## Zinc finger and SCAN domain-containing protein 10 (Zscan10), Mus musculus [Q3URR7]

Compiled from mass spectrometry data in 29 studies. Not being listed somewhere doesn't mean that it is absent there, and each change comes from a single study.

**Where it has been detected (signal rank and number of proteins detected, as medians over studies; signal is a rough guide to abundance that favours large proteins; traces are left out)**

  embryonic stem cells [#2600 of 5000 (20 studies, middle half 2000 to 2900)]
  pluripotent stem cells [#3200 of 7000 (1 study)]
  embryo [#3100 of 5700 (1 study)]
  gastruloids [#3000 of 5000 (1 study)]

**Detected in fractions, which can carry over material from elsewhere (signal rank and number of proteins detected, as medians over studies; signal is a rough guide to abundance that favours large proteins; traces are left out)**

  pluripotent stem cells, chromatin [#590 of 5600 (1 study)]
  embryonic stem cells, chromatin [#540 of 3400 (6 studies, 370 to 930)]
  embryonic stem cells, nucleus [#720 of 4900 (2 studies, 640 to 790)]
  embryonic stem cells, mitotic chromosomes [#590 of 3100 (1 study)]

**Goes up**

  48 h of epiblast-like cell induction vs untreated — mouse embryonic stem cells (E14TG2a) differentiated towards epiblast-like cells — 1.7-fold (n=4)
  serum/LIF steady state vs 2iL ground state — mouse E14Tg2a embryonic stem cells — 1.7-fold (n=3)
  2iL to serum/LIF for 1 day vs 2iL — mouse E14Tg2a embryonic stem cells — 2-fold (n=3)
  2iL to serum/LIF for 3 days vs 2iL — mouse E14Tg2a embryonic stem cells — 1.7-fold (n=3)
  epiblast-like cells (48 h differentiation) vs naive embryonic stem cells, both wild type — epiblast-like cells differentiated for 48 h from mouse J1 embryonic stem cells vs naive mouse J1 embryonic stem cells cultured in 2i/LIF — 1.7-fold (n=3)
  48 h vs 0 h — mouse embryonic stem cell-derived gastruloids — 1.7-fold (n=3)
  72 h vs 0 h — mouse embryonic stem cell-derived gastruloids — 1.6-fold (n=3)

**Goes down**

  2i + LIF medium vs serum + LIF medium — chromatin purified by SPACE from 46C mouse embryonic stem cells — 2.3-fold (n=2)
  hypoxia (2% O2, 7 days) vs normoxia (20% O2) — mouse E14 embryonic stem cells cultured without feeders — 1.7-fold (n=2)
  120 h vs 0 h — mouse embryonic stem cell-derived gastruloids — 1.9-fold (n=3)
  96 h vs 0 h — mouse embryonic stem cell-derived gastruloids — 2-fold (n=3)

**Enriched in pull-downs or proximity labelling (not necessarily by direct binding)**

  TET1 pull-down from wild-type cells vs Tet1 knockout cells — anti-TET1 ChIP-MS pull-downs from mouse embryonic stem cells grown in serum plus LIF — 37-fold (n=3)
  TELS1-V5-GFP induced pull-down vs uninduced control pull-down — GFP-trap pull-downs from mouse embryonic stem cells carrying inducible TELS1-V5-GFP — quantified only in TELS1 induced (n=2)
  HA-ZKSCAN3 pull-down vs GFP-expressing cells — anti-HA pull-downs from mouse embryonic stem cells — quantified only in HA-ZKSCAN3 (n=3)

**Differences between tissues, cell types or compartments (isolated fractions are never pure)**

  BFP-positive vs reporter-negative cells — FACS-sorted cells from mouse embryonic stem cell-derived gastruloids — 4.4-fold higher (n=3)

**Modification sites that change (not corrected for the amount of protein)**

  S516 phosphorylation (Q3URR7): 4OHT induction of cRAF-ErT2 (2 h) vs non-induced, both with DMSO — Erk1-knockout, Erk2-null mouse embryonic stem cells expressing analogue-sensitive Erk2 Q103A and inducible cRAF-ErT2 — 2.2-fold lower (n=3)